== SP_0867, ABC transporter ATP-binding protein, Streptococcus pneumoniae ==

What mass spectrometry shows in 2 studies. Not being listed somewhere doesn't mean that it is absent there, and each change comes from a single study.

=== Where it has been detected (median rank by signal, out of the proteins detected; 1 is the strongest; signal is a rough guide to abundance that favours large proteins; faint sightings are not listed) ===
- cultured cells | no. 220 of 1100 (2 studies, 140 to 300)

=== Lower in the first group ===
- in vivo-mimicking metal medium (IVM-CDM) vs standard CDM, in Streptococcus pneumoniae strain BHN100 cultured to exponential phase: 2.4-fold (n=3)
- in vivo-mimicking metal medium (IVM-CDM) vs standard CDM, in Streptococcus pneumoniae strain BHN418 cultured to exponential phase: 2.1-fold (n=3)